ILV2, Acetolactate synthase, Candida albicans

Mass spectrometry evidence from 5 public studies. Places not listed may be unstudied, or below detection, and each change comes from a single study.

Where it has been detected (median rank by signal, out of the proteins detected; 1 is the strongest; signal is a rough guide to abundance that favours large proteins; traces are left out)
cultured cells [#320 of 3600 (3 studies, 320 to 520)]
bone marrow-derived macrophages (Mus musculus with Candida albicans) [#1500 of 9300 (1 study)]

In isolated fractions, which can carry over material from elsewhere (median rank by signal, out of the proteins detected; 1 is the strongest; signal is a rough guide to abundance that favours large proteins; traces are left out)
cultured cells, mitochondria [#85 of 2000 (1 study)]

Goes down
Lee medium vs YNB minimal medium, in Candida albicans SC5314 cells: 1.7× (n=4)
Spider medium vs YNB minimal medium, in Candida albicans SC5314 cells: 2.1× (n=4)